**Brain small molecules in old versus young male C57BL/6N mice**

The mice were healthy animals grouped by age, so the comparison is not of a disease model.

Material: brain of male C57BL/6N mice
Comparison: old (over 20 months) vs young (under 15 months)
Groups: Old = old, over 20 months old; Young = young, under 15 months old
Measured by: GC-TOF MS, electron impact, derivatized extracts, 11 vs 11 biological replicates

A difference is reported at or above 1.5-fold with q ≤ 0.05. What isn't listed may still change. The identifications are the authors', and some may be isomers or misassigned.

Of 128 compounds tested, 2 were higher and none lower in “Old” than in “Young”.

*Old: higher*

| name | factor | replicates agreeing |
| --- | --- | --- |
| Hexitol | 1.8x | 11/11 |
| Dihydrocholesterol | 1.7x | 11/11 |

A sugar alcohol annotated generically as a hexitol and the sterol dihydrocholesterol (cholestanol) were higher in old brains. The hexitol label does not say which six-carbon polyol it is, such as sorbitol or mannitol.